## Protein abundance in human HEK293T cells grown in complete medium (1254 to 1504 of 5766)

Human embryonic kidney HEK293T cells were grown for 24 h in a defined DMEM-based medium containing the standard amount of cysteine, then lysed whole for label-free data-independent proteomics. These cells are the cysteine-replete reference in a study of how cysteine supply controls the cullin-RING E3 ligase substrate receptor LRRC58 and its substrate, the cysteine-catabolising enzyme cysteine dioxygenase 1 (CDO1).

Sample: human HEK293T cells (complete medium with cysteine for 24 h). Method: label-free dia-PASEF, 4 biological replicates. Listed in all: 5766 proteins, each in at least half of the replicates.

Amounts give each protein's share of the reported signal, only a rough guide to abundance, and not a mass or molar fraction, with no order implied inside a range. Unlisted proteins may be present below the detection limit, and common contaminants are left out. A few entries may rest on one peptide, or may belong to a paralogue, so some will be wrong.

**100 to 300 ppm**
- ADK (Adenosine kinase) [P55263]
- ALCAM (CD166 antigen) [Q13740]
- ATAD3B (ATPase family AAA domain-containing protein 3B) [Q5T9A4]
- ATRX (Transcriptional regulator ATRX) [P46100]
- BCCIP (BRCA2 and CDKN1A-interacting protein) [Q9P287]
- BIRC5 (Baculoviral IAP repeat-containing protein 5) [O15392]
- BRD4 (Bromodomain-containing protein 4) [O60885]
- C2orf49 (Ashwin) [Q9BVC5]
- CETN3 (Centrin-3) [O15182]
- CHD7 (Chromodomain-helicase-DNA-binding protein 7) [Q9P2D1]
- CHMP2B (Charged multivesicular body protein 2b) [Q9UQN3]
- CKS2 (Cyclin-dependent kinases regulatory subunit 2) [P33552]
- COX7A2 (Cytochrome c oxidase subunit 7A2, mitochondrial) [P14406]
- DLAT (Dihydrolipoyllysine-residue acetyltransferase component of pyruvate dehydrogenase complex, mitochondrial) [P10515]
- DRAP1 (Dr1-associated corepressor) [Q14919]
- ELOA (Elongin-A) [Q14241]
- EPN1 (Epsin-1) [Q9Y6I3]
- FAM133B (Protein FAM133B) [Q5BKY9]
- FXR1 (RNA-binding protein FXR1) [P51114]
- GM2A (Ganglioside GM2 activator) [P17900]
- GSTO1 (Glutathione S-transferase omega-1) [P78417]
- H1-0 (Histone H1.0) [P07305]
- HDLBP (Vigilin) [Q00341]
- KIF20B (Kinesin-like protein KIF20B) [Q96Q89]
- KLC1 (Kinesin light chain 1) [Q07866]
- KNL1 (Outer kinetochore KNL1 complex subunit KNL1) [Q8NG31]
- LAP3 (Cytosol aminopeptidase) [P28838]
- LBR (Delta(14)-sterol reductase LBR) [Q14739]
- LYAR (Cell growth-regulating nucleolar protein) [Q9NX58]
- MED21 (Mediator of RNA polymerase II transcription subunit 21) [Q13503]
- MED29 (Mediator of RNA polymerase II transcription subunit 29) [Q9NX70]
- MRPS31 (Small ribosomal subunit protein mS31) [Q92665]
- NAA10 (N-alpha-acetyltransferase 10) [P41227]
- NCOR1 (Nuclear receptor corepressor 1) [O75376]
- NCSTN (Nicastrin) [Q92542]
- NOSIP (Nitric oxide synthase-interacting protein) [Q9Y314]
- OGFR (Opioid growth factor receptor) [Q9NZT2]
- OTUD5 (OTU domain-containing protein 5) [Q96G74]
- PCM1 (Pericentriolar material 1 protein) [Q15154]
- PMF1 (Polyamine-modulated factor 1) [Q6P1K2]
- POLR2L (DNA-directed RNA polymerases I, II, and III subunit RPABC5) [P62875]
- PRC1 (Protein regulator of cytokinesis 1) [O43663]
- PSMD10 (26S proteasome non-ATPase regulatory subunit 10) [O75832]
- RBIS (Ribosomal biogenesis factor) [Q8N0T1]
- RBM12 (RNA-binding protein 12) [Q9NTZ6]
- RPL10A (Large ribosomal subunit protein uL1) [P62906]
- RPS17 (Small ribosomal subunit protein eS17) [P08708]
- RPS9 (Small ribosomal subunit protein uS4) [P46781]
- RSL24D1 (Probable ribosome biogenesis protein RLP24) [Q9UHA3]
- RUVBL2 (RuvB-like 2) [Q9Y230]
- SCARB2 (Lysosome membrane protein 2) [Q14108]
- SDHAF4 (Succinate dehydrogenase assembly factor 4, mitochondrial) [Q5VUM1]
- SEC24C (Protein transport protein Sec24C) [P53992]
- SERF2 (Small EDRK-rich factor 2) [P84101]
- SHMT2 (Serine hydroxymethyltransferase, mitochondrial) [P34897]
- SLC25A5 (ADP/ATP translocase 2) [P05141]
- SMN1 (Survival motor neuron protein) [Q16637]
- SNAPIN (SNARE-associated protein Snapin) [O95295]
- SPART (Spartin) [Q8N0X7]
- SYF2 (Pre-mRNA-splicing factor SYF2) [O95926]
- TAX1BP3 (Tax1-binding protein 3) [O14907]
- THOC3 (THO complex subunit 3) [Q96J01]
- TP53 (Cellular tumor antigen p53) [P04637]
- TXNL1 (Thioredoxin-like protein 1) [O43396]
- URM1 (Ubiquitin-related modifier 1) [Q9BTM9]
- USF1 (Upstream stimulatory factor 1) [P22415]
- VAMP2 (Vesicle-associated membrane protein 2) [P63027]
- WASHC3 (WASH complex subunit 3) [Q9Y3C0]
- WIPF2 (WAS/WASL-interacting protein family member 2) [Q8TF74]
- ZC3H13 (Zinc finger CCCH domain-containing protein 13) [Q5T200]
- ZC3H14 (Zinc finger CCCH domain-containing protein 14) [Q6PJT7]
- ZNF143 (Zinc finger protein 143) [P52747]
- ZNF703 (Zinc finger protein 703) [Q9H7S9]
- ZNF830 (Zinc finger protein 830) [Q96NB3]

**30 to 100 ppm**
- ACAT1 (Acetyl-CoA acetyltransferase, mitochondrial) [P24752]
- ACTN1 (Alpha-actinin-1) [P12814]
- AFF4 (AF4/FMR2 family member 4) [Q9UHB7]
- AGFG1 (Arf-GAP domain and FG repeat-containing protein 1) [P52594]
- AKAP1 (A-kinase anchor protein 1, mitochondrial) [Q92667]
- AKAP8 (A-kinase anchor protein 8) [O43823]
- ANAPC13 (Anaphase-promoting complex subunit 13) [Q9BS18]
- ANXA6 (Annexin A6) [P08133]
- APRT (Adenine phosphoribosyltransferase) [P07741]
- ARF5 (ADP-ribosylation factor 5) [P84085]
- ARFGAP1 (ADP-ribosylation factor GTPase-activating protein 1) [Q8N6T3]
- ARK2N (Protein ARK2N) [Q96B23]
- ARPIN (Arpin) [Q7Z6K5]
- ATIC (Bifunctional purine biosynthesis protein ATIC) [P31939]
- ATP5F1E/ATP5F1EP2 (ATP synthase F(1) complex subunit epsilon, mitochondrial) [P56381]
- ATP5MK (ATP synthase F(0) complex subunit k, mitochondrial) [Q96IX5]
- BCL10 (B-cell lymphoma/leukemia 10) [O95999]
- BCOR (BCL-6 corepressor) [Q6W2J9]
- BIN1 (Myc box-dependent-interacting protein 1) [O00499]
- BLOC1S5 (Biogenesis of lysosome-related organelles complex 1 subunit 5) [Q8TDH9]
- BMS1 (Ribosome biogenesis protein BMS1 homolog) [Q14692]
- BOLA3 (BolA-like protein 3) [Q53S33]
- C14orf119 (Uncharacterized protein C14orf119) [Q9NWQ9]
- C1orf174 (UPF0688 protein C1orf174) [Q8IYL3]
- C1orf198 (Uncharacterized protein C1orf198) [Q9H425]
- CAP1 (Adenylyl cyclase-associated protein 1) [Q01518]
- CCDC137 (Coiled-coil domain-containing protein 137) [Q6PK04]
- CD47 (Leukocyte surface antigen CD47) [Q08722]
- CD81 (CD81 antigen) [P60033]
- CDC40 (Pre-mRNA-processing factor 17) [O60508]
- CEP131 (Centrosomal protein of 131 kDa) [Q9UPN4]
- CHCHD5 (Coiled-coil-helix-coiled-coil-helix domain-containing protein 5) [Q9BSY4]
- CLSPN (Claspin) [Q9HAW4]
- CRTC1 (CREB-regulated transcription coactivator 1) [Q6UUV9]
- CTSA (Lysosomal protective protein) [P10619]
- CUEDC2 (CUE domain-containing protein 2) [Q9H467]
- DACH1 (Dachshund homolog 1) [Q9UI36]
- DNAJA2 (DnaJ homolog subfamily A member 2) [O60884]
- DSTN (Destrin) [P60981]
- EIF2S1 (Eukaryotic translation initiation factor 2 subunit 1) [P05198]
- EIF3K (Eukaryotic translation initiation factor 3 subunit K) [Q9UBQ5]
- EIF4A2 (Eukaryotic initiation factor 4A-II) [Q14240]
- ELOF1 (Transcription elongation factor 1 homolog) [P60002]
- ERLIN2 (Erlin-2) [O94905]
- FDX2 (Ferredoxin-2, mitochondrial) [Q6P4F2]
- FGFR1OP2 (FGFR1 oncogene partner 2) [Q9NVK5]
- FHL1 (Four and a half LIM domains protein 1) [Q13642]
- GET4 (Golgi to ER traffic protein 4 homolog) [Q7L5D6]
- GINS3 (DNA replication complex GINS protein PSF3) [Q9BRX5]
- GLRX (Glutaredoxin-1) [P35754]
- GLUL (Glutamine synthetase) [P15104]
- GOLIM4 (Golgi integral membrane protein 4) [O00461]
- GPATCH11 (G patch domain-containing protein 11) [Q8N954]
- GPATCH8 (G patch domain-containing protein 8) [Q9UKJ3]
- GPHN (Gephyrin) [Q9NQX3]
- GPRASP2 (G-protein coupled receptor-associated sorting protein 2) [Q96D09]
- HDAC1 (Histone deacetylase 1) [Q13547]
- HMG20A (High mobility group protein 20A) [Q9NP66]
- HNRNPH2 (Heterogeneous nuclear ribonucleoprotein H2) [P55795]
- HP1BP3 (Heterochromatin protein 1-binding protein 3) [Q5SSJ5]
- HPRT1 (Hypoxanthine-guanine phosphoribosyltransferase) [P00492]
- HSF1 (Heat shock factor protein 1) [Q00613]
- HUWE1 (E3 ubiquitin-protein ligase HUWE1) [Q7Z6Z7]
- IFT27 (Intraflagellar transport protein 27 homolog) [Q9BW83]
- IGBP1 (Immunoglobulin-binding protein 1) [P78318]
- IGF2BP1 (Insulin-like growth factor 2 mRNA-binding protein 1) [Q9NZI8]
- IRGQ (Immunity-related GTPase family Q protein) [Q8WZA9]
- ISCA2 (Iron-sulfur cluster assembly 2 homolog, mitochondrial) [Q86U28]
- JUN (Transcription factor Jun) [P05412]
- KIF11 (Kinesin-like protein KIF11) [P52732]
- LAMTOR1 (Ragulator complex protein LAMTOR1) [Q6IAA8]
- LAS1L (Ribosomal biogenesis protein LAS1L) [Q9Y4W2]
- LSM6 (U6 snRNA-associated Sm-like protein LSm6) [P62312]
- MACF1 (Microtubule-actin cross-linking factor 1, isoforms 1/2/3/4/5) [Q9UPN3]
- MAGED2 (Melanoma-associated antigen D2) [Q9UNF1]
- MAP1S (Microtubule-associated protein 1S) [Q66K74]
- MARS1 (Methionine--tRNA ligase, cytoplasmic) [P56192]
- MAT2A (S-adenosylmethionine synthase isoform type-2) [P31153]
- MCM5 (DNA replication licensing factor MCM5) [P33992]
- MEAF6 (Chromatin modification-related protein MEAF6) [Q9HAF1]
- MIER1 (Mesoderm induction early response protein 1) [Q8N108]
- MORF4L2 (Mortality factor 4-like protein 2) [Q15014]
- MRRF (Ribosome-recycling factor, mitochondrial) [Q96E11]
- NCBP3 (Nuclear cap-binding protein subunit 3) [Q53F19]
- NDE1 (Nuclear distribution protein nudE homolog 1) [Q9NXR1]
- NDUFV3 (NADH dehydrogenase [ubiquinone] flavoprotein 3, mitochondrial) [P56181]
- NELFA (Negative elongation factor A) [Q9H3P2]
- NFYA (Nuclear transcription factor Y subunit alpha) [P23511]
- NOP53 (Ribosome biogenesis protein NOP53) [Q9NZM5]
- NOP56 (Nucleolar protein 56) [O00567]
- NOPCHAP1 (NOP protein chaperone 1) [Q8N5I9]
- NPEPPS (Puromycin-sensitive aminopeptidase) [P55786]
- NUMB (Protein numb homolog) [P49757]
- OCIAD1 (OCIA domain-containing protein 1) [Q9NX40]
- PAFAH1B3 (Platelet-activating factor acetylhydrolase IB subunit alpha1) [Q15102]
- PAGR1 (PAXIP1-associated glutamate-rich protein 1) [Q9BTK6]
- PALM3 (Paralemmin-3) [A6NDB9]
- PDCL3 (Phosducin-like protein 3) [Q9H2J4]
- PDLIM4 (PDZ and LIM domain protein 4) [P50479]
- PDRG1 (p53 and DNA damage-regulated protein 1) [Q9NUG6]
- PGD (6-phosphogluconate dehydrogenase, decarboxylating) [P52209]
- PHACTR4 (Phosphatase and actin regulator 4) [Q8IZ21]
- PICALM (Phosphatidylinositol-binding clathrin assembly protein) [Q13492]
- PIR (Pirin) [O00625]
- PLCH1 (1-phosphatidylinositol 4,5-bisphosphate phosphodiesterase eta-1) [Q4KWH8]
- POLDIP3 (Polymerase delta-interacting protein 3) [Q9BY77]
- POLR2C (DNA-directed RNA polymerase II subunit RPB3) [P19387]
- POM121 (Nuclear envelope pore membrane protein POM 121) [Q96HA1]
- PPIH (Peptidyl-prolyl cis-trans isomerase H) [O43447]
- PPP1R14A (Protein phosphatase 1 regulatory subunit 14A) [Q96A00]
- PRMT5 (Protein arginine N-methyltransferase 5) [O14744]
- PRP4K (Serine/threonine-protein kinase PRP4 homolog) [Q13523]
- PRPF19 (Pre-mRNA-processing factor 19) [Q9UMS4]
- PSMB1 (Proteasome subunit beta type-1) [P20618]
- PSMC1 (26S proteasome regulatory subunit 4) [P62191]
- PSMC2 (26S proteasome regulatory subunit 7) [P35998]
- PUM2 (Pumilio homolog 2) [Q8TB72]
- QKI (KH domain-containing RNA-binding protein QKI) [Q96PU8]
- RAB5C (Ras-related protein Rab-5C) [P51148]
- RAC1 (Ras-related C3 botulinum toxin substrate 1) [P63000]
- RAP1A (Ras-related protein Rap-1A) [P62834]
- RBM12B (RNA-binding protein 12B) [Q8IXT5]
- RBMS1 (RNA-binding motif, single-stranded-interacting protein 1) [P29558]
- REXO2 (Oligoribonuclease, mitochondrial) [Q9Y3B8]
- RFC1 (Replication factor C subunit 1) [P35251]
- RHOB (Rho-related GTP-binding protein RhoB) [P62745]
- RPL27 (Large ribosomal subunit protein eL27) [P61353]
- RPL36AL (Ribosomal protein eL42-like) [Q969Q0]
- RPN1 (Dolichyl-diphosphooligosaccharide--protein glycosyltransferase subunit 1) [P04843]
- RPN2 (Dolichyl-diphosphooligosaccharide--protein glycosyltransferase subunit 2) [P04844]
- RPRD1B (Regulation of nuclear pre-mRNA domain-containing protein 1B) [Q9NQG5]
- RPS13 (Small ribosomal subunit protein uS15) [P62277]
- RPS19BP1 (Active regulator of SIRT1) [Q86WX3]
- RRP8 (Ribosomal RNA-processing protein 8) [O43159]
- RSL1D1 (Ribosomal L1 domain-containing protein 1) [O76021]
- RTN3 (Reticulon-3) [O95197]
- RWDD4 (RWD domain-containing protein 4) [Q6NW29]
- SCAF8 (SR-related and CTD-associated factor 8) [Q9UPN6]
- SDK1 (Protein sidekick-1) [Q7Z5N4]
- SERPINH1 (Serpin H1) [P50454]
- SHTN1 (Shootin-1) [A0MZ66]
- SKIC8 (Superkiller complex protein 8) [Q9GZS3]
- SLC4A1AP (Kanadaptin) [Q9BWU0]
- SLITRK5 (SLIT and NTRK-like protein 5) [O94991]
- SMARCE1 (SWI/SNF-related matrix-associated actin-dependent regulator of chromatin subfamily E member 1) [Q969G3]
- SND1 (Staphylococcal nuclease domain-containing protein 1) [Q7KZF4]
- SNRNP200 (U5 small nuclear ribonucleoprotein 200 kDa helicase) [O75643]
- SNRPE (Small nuclear ribonucleoprotein E) [P62304]
- SPECC1L (Cytospin-A) [Q69YQ0]
- SPTY2D1 (Protein SPT2 homolog) [Q68D10]
- SRM (Spermidine synthase) [P19623]
- SRP19 (Signal recognition particle 19 kDa protein) [P09132]
- SRRT (Serrate RNA effector molecule homolog) [Q9BXP5]
- SUPT4H1 (Transcription elongation factor SPT4) [P63272]
- SUPT5H (Transcription elongation factor SPT5) [O00267]
- SVBP (Small vasohibin-binding protein) [Q8N300]
- THTPA (Thiamine-triphosphatase) [Q9BU02]
- TIAL1 (Nucleolysin TIAR) [Q01085]
- TMED10 (Transmembrane emp24 domain-containing protein 10) [P49755]
- TOM1 (Target of Myb1 membrane trafficking protein) [O60784]
- TOMM20 (Mitochondrial import receptor subunit TOM20 homolog) [Q15388]
- TSPYL1 (Testis-specific Y-encoded-like protein 1) [Q9H0U9]
- TXNDC9 (Thioredoxin domain-containing protein 9) [O14530]
- UBE2D3/UBE2D2 (Ubiquitin-conjugating enzyme E2 D3) [P61077]
- UBR7 (Putative E3 ubiquitin-protein ligase UBR7) [Q8N806]
- UPF1 (Regulator of nonsense transcripts 1) [Q92900]
- URI1 (Unconventional prefoldin RPB5 interactor 1) [O94763]
- USP54 (Ubiquitin carboxyl-terminal hydrolase 54) [Q70EL1]
- WAPL (Wings apart-like protein homolog) [Q7Z5K2]
- WASHC2A (WASH complex subunit 2A) [Q641Q2]
- WDHD1 (WD repeat and HMG-box DNA-binding protein 1) [O75717]
- WDR33 (pre-mRNA 3' end processing protein WDR33) [Q9C0J8]
- WDR77 (Methylosome protein WDR77) [Q9BQA1]
- ZC3HAV1 (Zinc finger CCCH-type antiviral protein 1) [Q7Z2W4]
- ZFR (Zinc finger RNA-binding protein) [Q96KR1]
- ZNF503 (Zinc finger protein 503) [Q96F45]
- ZNF639 (Zinc finger protein 639) [Q9UID6]